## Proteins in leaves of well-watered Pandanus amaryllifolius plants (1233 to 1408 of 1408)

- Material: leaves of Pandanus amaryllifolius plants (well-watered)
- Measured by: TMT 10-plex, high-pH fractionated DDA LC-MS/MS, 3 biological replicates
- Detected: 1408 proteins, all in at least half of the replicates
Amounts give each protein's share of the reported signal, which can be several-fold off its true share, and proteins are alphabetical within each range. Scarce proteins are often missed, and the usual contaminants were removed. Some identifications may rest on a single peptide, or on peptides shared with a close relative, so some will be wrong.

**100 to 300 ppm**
- AIP1-2 Actin-interacting protein 1-2 from Arabidopsis thaliana
- ATPA ATP synthase subunit alpha, mitochondrial from Brassica napus
- CS26 S-sulfo-L-cysteine synthase (O-acetyl-L-serine-dependent), chloroplastic from Arabidopsis thaliana
- CSY5 Citrate synthase 5, mitochondrial from Arabidopsis thaliana
- FKBP15-1 Peptidyl-prolyl cis-trans isomerase FKBP15-1 from Arabidopsis thaliana
- GAPC3 Glyceraldehyde-3-phosphate dehydrogenase 3, cytosolic from Zea mays
- HSP68 Heat shock 70 kDa protein, mitochondrial from Solanum tuberosum
- IMPDH Inosine-5'-monophosphate dehydrogenase 1 from Arabidopsis thaliana
- LTD Protein LHCP TRANSLOCATION DEFECT from Oryza sativa
- MCA1 Protein MID1-COMPLEMENTING ACTIVITY 1 from Arabidopsis thaliana
- MMK2 Mitogen-activated protein kinase homolog MMK2 from Medicago sativa
- MOD1 NADP-dependent malic enzyme, chloroplastic from Flaveria trinervia
- ndhO NAD(P)H-quinone oxidoreductase subunit O, chloroplastic from Arabidopsis thaliana
- Os05g0311000 Coatomer subunit delta-2 from Oryza sativa
- Os07g0143700 DEAD-box ATP-dependent RNA helicase 53 from Oryza sativa
- Os12g0632700 Malate dehydrogenase, glyoxysomal from Oryza sativa
- P49097 Cytochrome b5 from Cuscuta reflexa
- PAA2 Proteasome subunit alpha type-6-B from Arabidopsis thaliana
- PAB1 Proteasome subunit alpha type-2-A from Arabidopsis thaliana
- PCM Protein-L-isoaspartate O-methyltransferase from Triticum aestivum
- PDS 15-cis-phytoene desaturase, chloroplastic/chromoplastic from Solanum lycopersicum
- PFP-BETA2 Pyrophosphate--fructose 6-phosphate 1-phosphotransferase subunit beta 2 from Arabidopsis thaliana
- PKP3 Plastidial pyruvate kinase 3, chloroplastic from Arabidopsis thaliana
- PLAT1 PLAT domain-containing protein 1 from Arabidopsis thaliana
- PPOX1 Protoporphyrinogen oxidase, chloroplastic from Oryza sativa
- psaA Photosystem I P700 chlorophyll a apoprotein A1 from Oryza sativa
- psbD Photosystem II D2 protein from Tetradesmus obliquus
- PTB Polypyrimidine tract-binding protein homolog 1 from Arabidopsis thaliana
- PTI12 PTI1-like tyrosine-protein kinase 2 from Arabidopsis thaliana
- Q03878 Glycine-rich RNA-binding protein from Daucus carota
- Q9SE94 Methylenetetrahydrofolate reductase (NADH) 1 from Zea mays
- RPL1 Large ribosomal subunit protein uL1c from Arabidopsis thaliana
- rps12-A Small ribosomal subunit protein uS12cz/uS12cy from Agrostis stolonifera
- SS10 Squalene synthase 10 from Panax ginseng
- WRKY58 Probable WRKY transcription factor 58 from Arabidopsis thaliana

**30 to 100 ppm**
- ABCB1 ABC transporter B family member 1 from Arabidopsis thaliana
- ACO2 Aconitate hydratase 2, mitochondrial from Arabidopsis thaliana
- AGD2 Probable LL-diaminopimelate aminotransferase, chloroplastic from Oryza sativa
- AGPL4 Glucose-1-phosphate adenylyltransferase large subunit 4, chloroplastic/amyloplastic from Oryza sativa
- ALDH1 Aldehyde dehydrogenase 1 from Tanacetum cinerariifolium
- ALS1 Acetolactate synthase 1, chloroplastic from Zea mays
- ARD1 Acireductone dioxygenase 1 from Oryza sativa
- ARP4 Actin-related protein 4 from Oryza sativa
- ASA2 Anthranilate synthase alpha subunit 2, chloroplastic from Arabidopsis thaliana
- ASP2 Aspartate aminotransferase, cytoplasmic isozyme 1 from Arabidopsis thaliana
- ASP3 Aspartate aminotransferase 3, chloroplastic from Arabidopsis thaliana
- At2g20050/At2g20040 Protein phosphatase 2C and cyclic nucleotide-binding/kinase domain-containing protein from Arabidopsis thaliana
- At3g17500 Putative F-box protein At3g17500 from Arabidopsis thaliana
- atpB ATP synthase subunit beta, chloroplastic from Aristolochia macrophylla
- atpB ATP synthase subunit beta, chloroplastic from Atropa belladonna
- atpE ATP synthase epsilon chain, chloroplastic from Piper cenocladum
- atpE ATP synthase epsilon chain, chloroplastic from Drimys granadensis
- atpE ATP synthase epsilon chain, chloroplastic from Morus indica
- B''DELTA Probable serine/threonine protein phosphatase 2A regulatory subunit B''delta from Arabidopsis thaliana
- BGAL8 Beta-galactosidase 8 from Arabidopsis thaliana
- BRO1 Vacuolar-sorting protein BRO1 from Arabidopsis thaliana
- CAB8 Chlorophyll a-b binding protein 8, chloroplastic from Pisum sativum
- CABF3 Chlorophyll a-b binding protein type 1 member F3, chloroplastic from Polystichum munitum
- CARK1 Receptor-like cytoplasmic kinase 1 from Arabidopsis thaliana
- CAT1 Catalase isozyme 1 from Nicotiana plumbaginifolia
- CAT1 Catalase-1 from Triticum aestivum
- CML37 Calcium-binding protein CML37 from Arabidopsis thaliana
- COX1 Cytochrome c oxidase subunit 1 from Beta vulgaris
- COX6B-1 Cytochrome c oxidase subunit 6b-1 from Arabidopsis thaliana
- CPN60B3 Chaperonin 60 subunit beta 3, chloroplastic from Arabidopsis thaliana
- CSN8 COP9 signalosome complex subunit 8 from Arabidopsis thaliana
- CYL3 Cyclase-like protein 3 from Oryza sativa
- CYN Cyanate hydratase from Zea mays
- DAHPS1 Phospho-2-dehydro-3-deoxyheptonate aldolase 1, chloroplastic from Oryza sativa
- DRG2 Developmentally-regulated G-protein 2 from Arabidopsis thaliana
- DRP1C Phragmoplastin DRP1C from Arabidopsis thaliana
- DRP2B Dynamin-2B from Arabidopsis thaliana
- DTC Mitochondrial dicarboxylate/tricarboxylate transporter DTC from Arabidopsis thaliana
- FBA3 Fructose-bisphosphate aldolase 3, cytoplasmic from Oryza sativa
- GAPN NADP-dependent glyceraldehyde-3-phosphate dehydrogenase from Pisum sativum
- GEP Probable glutamyl endopeptidase, chloroplastic from Oryza sativa
- GLB Nitrogen regulatory protein P-II homolog from Oryza sativa
- GR Glutathione reductase, chloroplastic from Glycine max
- GRC2 Glutathione reductase, cytosolic from Oryza sativa
- GRXS12 Monothiol glutaredoxin-S12, chloroplastic from Oryza sativa
- GSA Glutamate-1-semialdehyde 2,1-aminomutase, chloroplastic from Oryza sativa
- GSH2 Glutathione synthetase, chloroplastic from Solanum lycopersicum
- GSVIVT00034021001 Small ribosomal subunit protein uS2 from Vitis vinifera
- GT47A Probable glucuronosyltransferase 47 A from Physcomitrium patens
- H2DH21 Cytochrome P450 CYP72A219 from Panax ginseng
- HCF136 Photosystem II stability/assembly factor HCF136, chloroplastic from Arabidopsis thaliana
- HEN2 DExH-box ATP-dependent RNA helicase DExH10 from Arabidopsis thaliana
- HHL1 Protein HHL1, chloroplastic from Arabidopsis thaliana
- HOP Hsp70-Hsp90 organizing protein from Triticum aestivum
- HOS66 Homeobox protein knotted-1-like 3 from Oryza sativa
- HSP1 Heat shock 70 kDa protein, mitochondrial from Pisum sativum
- HSP70-1 Heat shock 70 kDa protein 1 from Arabidopsis thaliana
- KAT5 3-ketoacyl-CoA thiolase 5, peroxisomal from Arabidopsis thaliana
- LHCB3 Chlorophyll a-b binding protein 3, chloroplastic from Arabidopsis thaliana
- LON1 Lon protease homolog 1, mitochondrial from Arabidopsis thaliana
- LYSRS Lysine--tRNA ligase from Solanum lycopersicum
- MED27 Mediator of RNA polymerase II transcription subunit 27 from Arabidopsis thaliana
- MSBP2 Membrane steroid-binding protein 2 from Oryza sativa
- MSI1 Histone-binding protein MSI1 from Solanum lycopersicum
- NCL2 Sodium/calcium exchanger NCL2 from Oryza sativa
- ndhH NAD(P)H-quinone oxidoreductase subunit H, chloroplastic from Dioscorea elephantipes
- NECI Nectarin-1 from Nicotiana langsdorffii
- NIFS1 Cysteine desulfurase, mitochondrial from Arabidopsis thaliana
- NIT4B Bifunctional nitrilase/nitrile hydratase NIT4B from Nicotiana tabacum
- NTF2 Nuclear transport factor 2 from Oryza sativa
- O65781 UDP-glucose 4-epimerase GEPI48 from Cyamopsis tetragonoloba
- O81155 Cysteine synthase, chloroplastic/chromoplastic from Solanum tuberosum
- Os01g0928700 Long chain base biosynthesis protein 2c from Oryza sativa
- Os02g0209100 Coatomer subunit beta'-2 from Oryza sativa
- Os05g0239150 Zinc finger BED domain-containing protein RICESLEEPER 1 from Oryza sativa
- Os06g0571400 Elongation factor 1-gamma 3 from Oryza sativa
- Os06g0651600 Probable protein phosphatase 2C 58 from Oryza sativa
- OVA3 Glutamate--tRNA ligase, chloroplastic/mitochondrial from Arabidopsis thaliana
- P11600 Glutamine synthetase from Dunaliella salina
- P16121 Heat shock 70 kDa protein from Lupinus polyphyllus
- P24846 4-hydroxy-tetrahydrodipicolinate synthase 1, chloroplastic from Triticum aestivum
- P26585 HMG1/2-like protein from Glycine max
- P34937 Triosephosphate isomerase, cytosolic from Hordeum vulgare
- P42654 14-3-3-like protein B from Vicia faba
- P80269 NADH dehydrogenase [ubiquinone] iron-sulfur protein 8, mitochondrial from Solanum tuberosum
- PAE10 Pectin acetylesterase 10 from Arabidopsis thaliana
- PAF1 Proteasome subunit alpha type-1-A from Arabidopsis thaliana
- PATL5 Patellin-5 from Arabidopsis thaliana
- PDC2 Pyruvate decarboxylase 2 from Arabidopsis thaliana
- PDF1A Peptide deformylase 1A, chloroplastic from Solanum lycopersicum
- PECT1 Ethanolamine-phosphate cytidylyltransferase from Arabidopsis thaliana
- PER1 Peroxidase 1 from Zea mays
- PGD1 6-phosphogluconate dehydrogenase, decarboxylating 1, chloroplastic from Arabidopsis thaliana
- PHB1 Prohibitin-1, mitochondrial from Arabidopsis thaliana
- PLD2 Phospholipase D alpha 2 from Oryza sativa
- POLD1 DNA polymerase delta catalytic subunit from Oryza sativa
- PPC4 Phosphoenolpyruvate carboxylase 4 from Arabidopsis thaliana
- PRXIIE-2 Peroxiredoxin-2E-2, chloroplastic from Oryza sativa
- psaA Photosystem I P700 chlorophyll a apoprotein A1 from Psilotum nudum
- psaB Photosystem I P700 chlorophyll a apoprotein A2 from Nymphaea alba
- PSBQ2 Oxygen-evolving enhancer protein 3-2, chloroplastic from Arabidopsis thaliana
- PUX10 Plant UBX domain-containing protein 10 from Arabidopsis thaliana
- Q39821 Dynamin-related protein 12A from Glycine max
- Q42686 Malate dehydrogenase, mitochondrial from Chlamydomonas reinhardtii
- RAD23D Ubiquitin receptor RAD23d from Arabidopsis thaliana
- rbcL Ribulose bisphosphate carboxylase large chain from Hemionitis engywookii
- rbcL Ribulose bisphosphate carboxylase large chain from Cercidiphyllum japonicum
- RH26 DEAD-box ATP-dependent RNA helicase 26 from Arabidopsis thaliana
- RING1 E3 ubiquitin-protein ligase RING1 from Gossypium hirsutum
- RPL37A Large ribosomal subunit protein eL43 from Gossypium hirsutum
- rpoC1 DNA-directed RNA polymerase subunit beta' from Gossypium barbadense
- RPS14 Small ribosomal subunit protein uS11 from Chlamydomonas reinhardtii
- rps14 Small ribosomal subunit protein uS14c from Sorghum bicolor
- rps18 Small ribosomal subunit protein bS18c from Coffea arabica
- RPS20 Small ribosomal subunit protein uS10 from Oryza sativa
- RPS21 Small ribosomal subunit protein eS21 from Oryza sativa
- RPS8 Small ribosomal subunit protein eS8 from Prunus armeniaca
- RPT5B 26S proteasome regulatory subunit 6A homolog B from Arabidopsis thaliana
- SBT4.14 Subtilisin-like protease SBT4.14 from Arabidopsis thaliana
- SEC3A Exocyst complex component SEC3A from Arabidopsis thaliana
- SKP1 SKP1-like protein 1 from Oryza sativa
- TUBB5 Tubulin beta-5 chain from Arabidopsis thaliana
- UGE5 UDP-glucose 4-epimerase 5 from Arabidopsis thaliana
- USP UDP-sugar pyrophosphorylase from Cucumis melo
- WHY1 Single-stranded DNA-binding protein WHY1, chloroplastic from Solanum tuberosum
- ycf2-A Protein Ycf2 from Chloranthus spicatus
- YPTM2 GTP-binding protein YPTM2 from Zea mays

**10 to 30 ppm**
- ABCC6 ABC transporter C family member 6 from Arabidopsis thaliana
- AGT2 Alanine--glyoxylate aminotransferase 2 homolog 1, mitochondrial from Arabidopsis thaliana
- AOX3 Alternative oxidase 3, mitochondrial from Glycine max
- CUL4 Cullin-4 from Arabidopsis thaliana
- DBB1 DNA damage-binding protein 1 from Oryza sativa
- FIB2 rRNA 2'-O-methyltransferase fibrillarin 2 from Arabidopsis thaliana
- GATA Glutamyl-tRNA(Gln) amidotransferase subunit A, chloroplastic/mitochondrial from Vitis vinifera
- NDA1 Internal alternative NAD(P)H-ubiquinone oxidoreductase A1, mitochondrial from Solanum tuberosum
- P08926 RuBisCO large subunit-binding protein subunit alpha, chloroplastic from Pisum sativum
- PHB4 Prohibitin-4, mitochondrial from Arabidopsis thaliana
- rbcL Ribulose bisphosphate carboxylase large chain from Drosera capensis
- RPL27AC Large ribosomal subunit protein uL15x from Arabidopsis thaliana
- RPL28A Large ribosomal subunit protein eL28z from Arabidopsis thaliana
- YMF19 Putative ATP synthase protein YMF19 from Triticum aestivum